Title: NDNF, Protein NDNF, Homo sapiens

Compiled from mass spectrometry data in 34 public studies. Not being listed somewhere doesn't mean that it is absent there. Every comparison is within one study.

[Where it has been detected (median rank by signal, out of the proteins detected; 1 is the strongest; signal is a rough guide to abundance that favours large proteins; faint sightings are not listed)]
  NP/inner annulus fibrosus; no. 410 of 990 (1 study)
  nucleus pulposus; no. 530 of 830 (1 study)
  NCI-H929 cells; no. 1800 of 8500 (1 study)
  craniopharyngioma; no. 1700 of 5300 (1 study)
  cerebral organoids; no. 2500 of 6900 (2 studies, 2100 to 2900)
  colon organoids; no. 3300 of 7400 (1 study)
  iPSC-derived neuronal cells; no. 3400 of 7600 (1 study)
  lung; no. 4500 of 8300 (2 studies, 3600 to 5400)
  JJN-3 cells; no. 4700 of 8400 (1 study)
  LP-1 cells; no. 4900 of 8100 (1 study)
  iPSC-derived neurons; no. 4400 of 6600 (1 study)
  MM.1S cells; no. 5100 of 8300 (1 study)
  OPM-2 cells; no. 5100 of 8100 (1 study)
  iPSC-derived neural cells; no. 5300 of 8300 (1 study)
  Ewing sarcoma cells; no. 5000 of 7300 (1 study)
  iPSC-derived dopaminergic neurons; no. 5800 of 8800 (1 study)

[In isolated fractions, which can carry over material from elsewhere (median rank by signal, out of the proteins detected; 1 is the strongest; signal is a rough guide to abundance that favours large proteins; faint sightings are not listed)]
  HEK293T cells, culture medium; no. 97 of 1600 (1 study)
  cerebral organoids, extracellular vesicles; no. 150 of 1300 (1 study)
  iPSC-derived astrocytes, extracellular vesicles; no. 690 of 3600 (1 study)
  HEK293T cells, extracellular vesicles; no. 610 of 2500 (3 studies, 290 to 650)
  LAPC-4 cells, extracellular vesicles; no. 1700 of 5600 (1 study)

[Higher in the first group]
  extracellular vesicles isolated from human amniotic fluid; term vs second trimester gestation: 9.8× (n=6)
  human cerebral organoids derived from stem cells; day 70 vs day 0 of differentiation: 2.1× (n=4)
  human cerebral organoids derived from stem cells; day 120 vs day 0 of differentiation: 3.4× (n=4)
  formalin-fixed paraffin-embedded endomyocardial biopsies from human heart; ATTR amyloidosis vs AL amyloidosis: 2× (n=28)
  H9 human embryonic stem cells differentiating into induced neurons by NGN2 induction; day 4 vs day 0 of neuronal differentiation: 1.7× (n=2)
  H9 human embryonic stem cells differentiating into induced neurons by NGN2 induction; day 6 vs day 0 of neuronal differentiation: 2.6× (n=2)
  human iPSC-derived cells carrying doxycycline-inducible NGN2, cultured feeder-free; day 14 of neuronal induction vs undifferentiated iPSCs: quantified only in Day 14 neurons (n=3)
  human iPSC-derived cardiomyocytes; day 60 vs day 5 of maturation, cTnC D65A mutant: quantified only in D65A day 60 flat (n=3)
  human Ff-I01 iPSCs differentiated into hepatocyte-like cells in 2D culture; day 11 of differentiation vs day 0 iPSCs: 3.2× (n=3)
  human Ff-I01 iPSCs differentiated into hepatocyte-like cells in 2D culture; day 13 of differentiation vs day 0 iPSCs: 4× (n=3)

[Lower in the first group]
  human stem cell-derived lung alveolar type II epithelial cells; nsp15 H235A EndoU mutant vs wild-type SARS-CoV-2 (72 h): 1.9× (n=3)
  concentrated conditioned medium of human bone marrow-derived multipotent stromal cells cultured in serum-free medium; CHIR99021 vs untreated: 1.6× (n=4)
  concentrated conditioned medium of human bone marrow-derived multipotent stromal cells cultured in serum-free medium; CHIR99021 plus IFN-gamma vs untreated: 1.9× (n=4)
  human HEK293 wild-type cells; hypoxia (1% O2, 1 week) vs normoxia (21% O2): quantified only in Normoxia (n=3)
  H9 human embryonic stem cells differentiating into induced neurons by NGN2 induction; day 1 vs day 0 of neuronal differentiation: 2.2× (n=2)
  H9 human embryonic stem cells differentiating into induced neurons by NGN2 induction; day 8 vs day 0 of neuronal differentiation: 1.3× (n=2)
  H9 human embryonic stem cells differentiating into induced neurons by NGN2 induction; day 12 vs day 0 of neuronal differentiation: 1.4× (n=2)
  lung tissue of non-small cell lung cancer patients; lung tumor vs normal tumor-adjacent tissue: 2.3× (n=25)
  early-stage non-small cell lung cancer tumours; squamous cell carcinoma vs adenocarcinoma: 1.7× (n=32)
  early-stage non-small cell lung cancer tumours; large cell carcinoma vs adenocarcinoma: 1.6× (n=22)
  early-stage non-small cell lung cancer tumours; large cell neuroendocrine carcinoma vs adenocarcinoma: 1.5× (n=10)

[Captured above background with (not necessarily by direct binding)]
  human cerebrospinal fluid peptides in the flow-through of mixed-mode anion exchange glycopeptide enrichment; nanoparticle set A enrichment vs no nanoparticles: quantified only in Nanoparticle A (n=2)